**PE 22:6_22:6**

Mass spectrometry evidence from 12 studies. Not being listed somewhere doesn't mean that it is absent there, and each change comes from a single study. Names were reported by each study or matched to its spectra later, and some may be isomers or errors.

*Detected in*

• liver (Mus musculus) | 3 studies
• skeletal muscle (Danio rerio) | 1 study
• MIA PaCa-2 cells (Homo sapiens) | 1 study
• dorsolateral prefrontal cortex (Homo sapiens) | 1 study
• eye (Mus musculus) | 1 study
• retina (Mus musculus) | 1 study
• heart (Mus musculus) | 1 study
• cerebrum (Mus musculus) | 1 study
• brain (Mus musculus) | 1 study
• optic chiasm (Xenopus laevis) | 1 study
• optic tectum (Xenopus laevis) | 1 study

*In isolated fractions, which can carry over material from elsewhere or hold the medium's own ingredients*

• skeletal muscle, mitochondria (Mus musculus) | 1 study

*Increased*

• liver of female fetuses of C57BL/6JRj mice at gestation day 17; maternal LPS (5 h) vs vehicle: 1.6× (n=8)
• liver of female fetuses of C57BL/6JRj mice at gestation day 17; maternal LPS (12 h) vs vehicle: 1.6× (n=8)